**Bos taurus PHPT1 (14 kDa phosphohistidine phosphatase) [Q32PA4]**

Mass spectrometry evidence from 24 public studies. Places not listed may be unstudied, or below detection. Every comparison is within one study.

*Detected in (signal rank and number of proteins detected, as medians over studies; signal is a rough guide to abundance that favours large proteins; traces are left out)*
* submandibular gland: no. 280 of 3100 (1 study)
* liver: no. 220 of 720 (1 study)
* vitreous humor: no. 280 of 1200 (1 study)
* longissimus thoracis muscle: no. 200 of 600 (1 study)
* skeletal muscle: no. 210 of 580 (2 studies, 150 to 260)
* milk somatic cells: no. 340 of 1500 (1 study)
* anterior pituitary: no. 650 of 3800 (1 study)
* cumulus cells: no. 500 of 2100 (1 study)
* sperm: no. 460 of 1700 (3 studies, 410 to 590)
* oocytes: no. 340 of 840 (1 study)
* testis: no. 940 of 4400 (1 study)
* cerebral cortex: no. 600 of 1200 (1 study)
* arcuate nucleus: no. 1100 of 4300 (1 study)
* myoblasts: no. 1200 of 4800 (1 study)
* MDBK cells (Bos taurus with Caprine alphaherpesvirus 1): no. 980 of 3100 (1 study)
* corpus luteum: no. 730 of 1700 (1 study)
* MDBK cells: no. 1000 of 3100 (1 study)
* kidney: no. 1400 of 5200 (1 study)
* granulosa cells: no. 1800 of 4100 (1 study)
* rumen epithelium: no. 1800 of 3000 (1 study)

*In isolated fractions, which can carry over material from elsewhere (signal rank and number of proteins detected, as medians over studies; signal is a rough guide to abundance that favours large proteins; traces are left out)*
* rod outer segments, membranes: no. 820 of 2900 (1 study)

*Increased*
* estrous cycle day 8-12 vs day 5-7, in corpus luteum of German Fleckvieh dairy cows: 2.1× (n=8)
* heat inactivation after EV depletion vs no heat inactivation, in small extracellular vesicles isolated by ultracentrifugation from foetal bovine serum: 2.2× (n=3)